Metabolites in MCJ/DnaJC15-knockout versus wild-type mouse CD8 CAR-T cells

MCJ, also called DnaJC15, is a mitochondrial inner-membrane protein that acts as an endogenous brake on respiratory Complex I. CD8 T cells from MCJ-knockout and wild-type mice were activated with anti-CD3 and anti-CD28 antibodies and engineered into CAR-T cells against B-cell leukemia. Metabolites from the cultured cells were measured at baseline by positive-mode reversed-phase LC-MS. Losing MCJ is expected to raise mitochondrial respiration.

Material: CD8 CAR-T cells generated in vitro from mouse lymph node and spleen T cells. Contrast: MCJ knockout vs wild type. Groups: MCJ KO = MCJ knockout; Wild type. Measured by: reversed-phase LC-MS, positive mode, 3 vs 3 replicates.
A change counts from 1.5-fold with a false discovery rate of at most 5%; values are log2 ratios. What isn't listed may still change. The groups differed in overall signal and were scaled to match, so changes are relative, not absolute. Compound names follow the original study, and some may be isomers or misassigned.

Of 61 compounds tested, 4 were higher and 6 lower in “MCJ KO” than in “Wild type”.

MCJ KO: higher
- Nicotinamide | +4.6
- Cysteinylglycine | +0.8
- Methionine | +0.8
- CAR 4:0 | +0.6

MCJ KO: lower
- Aspartic acid | -1.6
- Glutamine | -1.6
- Threonine | -1.5
- Asparagine | -1.5
- Hypotaurine | -1.5
- Alanine | -1.2

Nicotinamide is far higher in knockout cells. Nicotinamide is released when NAD+ is consumed by enzymes such as sirtuins and PARPs, so this may reflect altered NAD+ turnover, perhaps linked to greater Complex I activity regenerating NAD+. Several amino acids are lower in knockout cells, including glutamine, asparagine, aspartate, threonine and alanine, which may reflect greater use of these substrates.